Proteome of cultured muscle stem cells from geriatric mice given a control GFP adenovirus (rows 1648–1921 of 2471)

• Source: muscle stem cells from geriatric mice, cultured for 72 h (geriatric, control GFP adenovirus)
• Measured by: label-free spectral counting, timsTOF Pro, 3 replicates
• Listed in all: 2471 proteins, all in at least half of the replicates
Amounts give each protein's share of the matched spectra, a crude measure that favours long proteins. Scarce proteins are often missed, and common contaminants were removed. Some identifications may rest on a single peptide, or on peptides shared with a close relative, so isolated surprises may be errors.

| symbol | share (ppm) | found in |
| --- | --- | --- |
| Hibch | 110 | 2/3 |
| Emc3 | 110 | 2/3 |
| Gtpbp10 | 110 | 2/3 |
| Vps35l | 110 | 2/3 |
| Zcchc8 | 110 | 2/3 |
| Styxl2 | 110 | 3/3 |
| Dmpk | 110 | 3/3 |
| Clpp | 110 | 3/3 |
| Cbx1 | 110 | 3/3 |
| Tubb2b | 110 | 3/3 |
| Cd2ap | 110 | 3/3 |
| Serpina10 | 110 | 3/3 |
| Ascc2 | 110 | 3/3 |
| Ubr3 | 110 | 3/3 |
| Syap1 | 110 | 3/3 |
| Arl8a/Arl8b | 110 | 3/3 |
| Myo18a | 110 | 3/3 |
| Ndufb10 | 110 | 3/3 |
| Atp5pf | 110 | 3/3 |
| Ubfd1 | 110 | 3/3 |
| Mrps26 | 110 | 3/3 |
| Msmo1 | 110 | 3/3 |
| Grb2 | 110 | 3/3 |
| Myo1e | 110 | 3/3 |
| Hsd17b7 | 110 | 3/3 |
| Mtpn | 110 | 3/3 |
| Mat2b | 110 | 3/3 |
| Marcks | 110 | 3/3 |
| Uros | 110 | 3/3 |
| Gpx1 | 110 | 3/3 |
| Setd3 | 110 | 2/3 |
| Rpl29 | 110 | 2/3 |
| Tnnc2 | 110 | 2/3 |
| Atxn2l | 110 | 2/3 |
| Snrnp40 | 110 | 2/3 |
| Sf3b5 | 110 | 2/3 |
| Ubxn1 | 110 | 2/3 |
| Nup160 | 110 | 3/3 |
| Tmx3 | 110 | 3/3 |
| Pus10 | 110 | 3/3 |
| Ube2v2 | 110 | 3/3 |
| Grwd1 | 110 | 3/3 |
| Dpysl3 | 110 | 3/3 |
| Tsg101 | 110 | 3/3 |
| Gapvd1 | 110 | 3/3 |
| Cdc16 | 110 | 3/3 |
| Usp28 | 110 | 3/3 |
| Samm50 | 110 | 2/3 |
| Far1 | 110 | 2/3 |
| Stbd1 | 110 | 2/3 |
| Camk2g | 110 | 2/3 |
| Cd81 | 110 | 2/3 |
| Ndufaf2 | 100 | 2/3 |
| Fth1 | 100 | 2/3 |
| Gosr2 | 100 | 2/3 |
| Ppp2cb/Ppp2ca | 100 | 2/3 |
| Ythdf2 | 100 | 3/3 |
| Txlna | 100 | 3/3 |
| Pmpcb | 100 | 2/3 |
| Blvra | 94 | 2/3 |
| Vmp1 | 94 | 2/3 |
| Denr | 93 | 2/3 |
| Oxsr1 | 93 | 2/3 |
| Dnajb5 | 93 | 2/3 |
| Pmvk | 93 | 3/3 |
| Sltm | 93 | 3/3 |
| Skic8 | 93 | 3/3 |
| Tnrc6b | 93 | 3/3 |
| Crnkl1 | 93 | 3/3 |
| Ncstn | 93 | 3/3 |
| Snx2 | 93 | 3/3 |
| Inf2 | 93 | 3/3 |
| Ranbp10 | 93 | 3/3 |
| Cd63 | 93 | 3/3 |
| Ndufc2 | 93 | 3/3 |
| Rpl36 | 93 | 3/3 |
| Gtf2f2 | 93 | 3/3 |
| Fyttd1 | 93 | 3/3 |
| Specc1l | 93 | 3/3 |
| Pak4 | 93 | 3/3 |
| Atg7 | 93 | 3/3 |
| Erbin | 93 | 3/3 |
| Ogfod1 | 93 | 3/3 |
| Cops7b | 93 | 3/3 |
| Myo9b | 93 | 3/3 |
| Gpam | 93 | 3/3 |
| Hccs | 93 | 3/3 |
| Gphn | 93 | 3/3 |
| Thoc1 | 93 | 3/3 |
| Bsdc1 | 93 | 3/3 |
| Cfap36 | 93 | 3/3 |
| Tubg1/Tubg2 | 93 | 3/3 |
| Rrp1b | 92 | 2/3 |
| Dhx36 | 92 | 2/3 |
| Krr1 | 92 | 2/3 |
| Afg3l2 | 92 | 2/3 |
| Irf2bpl | 92 | 2/3 |
| Txndc9 | 92 | 3/3 |
| Rdh5 | 92 | 3/3 |
| Fkbp11 | 92 | 3/3 |
| Slc25a11 | 92 | 3/3 |
| Cep170 | 92 | 3/3 |
| Sbds | 92 | 3/3 |
| Rabgap1 | 92 | 3/3 |
| Gatd1 | 92 | 3/3 |
| Nop14 | 92 | 3/3 |
| Mmut | 92 | 3/3 |
| Jagn1 | 92 | 3/3 |
| Plcb3 | 92 | 3/3 |
| Ndufs4 | 92 | 3/3 |
| Sumf2 | 92 | 3/3 |
| M6pr | 92 | 3/3 |
| Lsg1 | 92 | 3/3 |
| Stub1 | 92 | 3/3 |
| Rpl38 | 92 | 3/3 |
| Ppp3ca | 92 | 3/3 |
| Mia2 | 92 | 3/3 |
| Glg1 | 92 | 3/3 |
| Chchd6 | 92 | 3/3 |
| Utp14a | 92 | 3/3 |
| Agpat3 | 92 | 3/3 |
| Ppp1r2 | 92 | 3/3 |
| Lsm2 | 92 | 3/3 |
| Ca2 | 92 | 3/3 |
| Pspc1 | 92 | 3/3 |
| Cdc73 | 92 | 3/3 |
| Agfg1 | 92 | 3/3 |
| Atp5f1d | 92 | 3/3 |
| Bcl2l13 | 92 | 3/3 |
| Mbnl2/Mbnl1 | 92 | 3/3 |
| Casp3 | 92 | 3/3 |
| Runx1 | 92 | 3/3 |
| Impact | 92 | 3/3 |
| Arhgef1 | 92 | 3/3 |
| Imp3 | 92 | 3/3 |
| Ctbp2 | 92 | 3/3 |
| Mecr | 92 | 3/3 |
| Crot | 92 | 3/3 |
| Parp3 | 92 | 3/3 |
| Pdhx | 92 | 3/3 |
| Nsa2 | 92 | 3/3 |
| Cbr3 | 92 | 3/3 |
| Actn2 | 92 | 3/3 |
| Arpc5 | 92 | 3/3 |
| Abcb7 | 92 | 3/3 |
| Ufm1 | 92 | 3/3 |
| Atp6v1e1 | 92 | 3/3 |
| Prkd1 | 92 | 3/3 |
| Qdpr | 92 | 3/3 |
| Mrps21 | 92 | 3/3 |
| Stmn1 | 92 | 3/3 |
| Capn1 | 92 | 3/3 |
| Rfc4 | 92 | 3/3 |
| Selenof | 92 | 3/3 |
| Mrpl14 | 92 | 3/3 |
| Smpdl3b | 92 | 3/3 |
| H1-1 | 92 | 3/3 |
| Pak1ip1 | 92 | 3/3 |
| Ap1m1 | 92 | 3/3 |
| Akap8 | 92 | 3/3 |
| Rpl7l1 | 92 | 3/3 |
| Ndufa13 | 92 | 3/3 |
| Pgls | 92 | 2/3 |
| Trmt6 | 91 | 2/3 |
| Sephs1 | 91 | 2/3 |
| Niban1 | 91 | 2/3 |
| Rbm7 | 91 | 2/3 |
| Ctbp1 | 91 | 2/3 |
| Vamp3 | 91 | 2/3 |
| Thumpd1 | 91 | 3/3 |
| Atp5mk | 91 | 3/3 |
| Mrps22 | 91 | 3/3 |
| Maged1 | 91 | 3/3 |
| Adpgk | 91 | 3/3 |
| Parvb | 91 | 3/3 |
| Mtfr1l | 91 | 3/3 |
| Ltv1 | 91 | 3/3 |
| Pex14 | 91 | 3/3 |
| Rab3gap2 | 91 | 3/3 |
| Pstpip2 | 91 | 3/3 |
| Cnbp | 91 | 3/3 |
| Cpsf1 | 91 | 3/3 |
| Pus1 | 91 | 3/3 |
| Nt5c3b | 91 | 3/3 |
| Srsf5 | 91 | 3/3 |
| Tmx1 | 91 | 3/3 |
| Rab5c | 91 | 3/3 |
| Polr2c | 91 | 3/3 |
| Scarb2 | 91 | 3/3 |
| Lrrc58 | 91 | 3/3 |
| Atg4b | 91 | 3/3 |
| Pin4 | 91 | 3/3 |
| Sec63 | 91 | 3/3 |
| Nol6 | 91 | 3/3 |
| Sfr1 | 91 | 3/3 |
| Irf2bp2 | 91 | 3/3 |
| Uqcrq | 91 | 3/3 |
| Ap1s1 | 91 | 3/3 |
| Ethe1 | 91 | 3/3 |
| Lias | 91 | 2/3 |
| Sri | 91 | 2/3 |
| Cdk9 | 91 | 2/3 |
| Pigu | 90 | 2/3 |
| Lhpp | 90 | 2/3 |
| Ssu72 | 90 | 2/3 |
| Tra2a | 90 | 3/3 |
| Tnks1bp1 | 90 | 3/3 |
| Nudcd2 | 90 | 3/3 |
| Tns3 | 90 | 2/3 |
| Ahcyl1 | 90 | 2/3 |
| Ptgr2 | 90 | 2/3 |
| Acp1 | 90 | 2/3 |
| Sod2 | 89 | 2/3 |
| Brox | 78 | 2/3 |
| Ndufa10 | 78 | 2/3 |
| Cyc1 | 78 | 2/3 |
| Tnni2 | 78 | 2/3 |
| Fau | 78 | 2/3 |
| Urod | 78 | 2/3 |
| Tti1 | 78 | 2/3 |
| Add1 | 78 | 2/3 |
| Sccpdh | 78 | 2/3 |
| Nfkb1 | 78 | 2/3 |
| Myo5a | 78 | 2/3 |
| Mtx2 | 78 | 2/3 |
| Wnk1 | 77 | 2/3 |
| Nol8 | 77 | 2/3 |
| Ndufa12 | 77 | 2/3 |
| Pfkm | 77 | 3/3 |
| Ccdc124 | 77 | 3/3 |
| C1qc | 77 | 3/3 |
| Nek9 | 77 | 3/3 |
| Sqle | 77 | 3/3 |
| Trmt1l | 77 | 3/3 |
| Manbal | 77 | 3/3 |
| Srrm1 | 77 | 3/3 |
| Myo1b | 77 | 3/3 |
| Lss | 77 | 3/3 |
| Rars2 | 77 | 3/3 |
| Dcaf7 | 77 | 3/3 |
| Rps27l | 77 | 3/3 |
| Mcrip1 | 77 | 3/3 |
| Kdm1a | 77 | 3/3 |
| Wtap | 77 | 3/3 |
| Ivd | 77 | 3/3 |
| Prpf3 | 77 | 3/3 |
| Anln | 77 | 3/3 |
| Spag9 | 77 | 3/3 |
| Sh2b2 | 77 | 3/3 |
| Dnajc3 | 77 | 3/3 |
| Tgfbi | 77 | 3/3 |
| Elp3 | 77 | 3/3 |
| Tomm20 | 77 | 3/3 |
| Lig3 | 77 | 3/3 |
| Bcam | 77 | 3/3 |
| Bag5 | 77 | 3/3 |
| Ctsl | 77 | 3/3 |
| Pgrmc2 | 77 | 3/3 |
| Fnta | 77 | 3/3 |
| Smndc1 | 77 | 3/3 |
| Nfs1 | 77 | 3/3 |
| Mb | 77 | 3/3 |
| Babam2 | 77 | 3/3 |
| RO60 | 77 | 3/3 |
| Psmf1 | 77 | 3/3 |
| Snx6 | 77 | 3/3 |
| Patl1 | 77 | 3/3 |
| Strn4 | 77 | 3/3 |
| Lamp1 | 77 | 3/3 |
| Fkbp5 | 77 | 2/3 |
| Uprt | 77 | 2/3 |
| S100a4 | 76 | 2/3 |
| Cul4b | 76 | 2/3 |
| Ubr5 | 76 | 2/3 |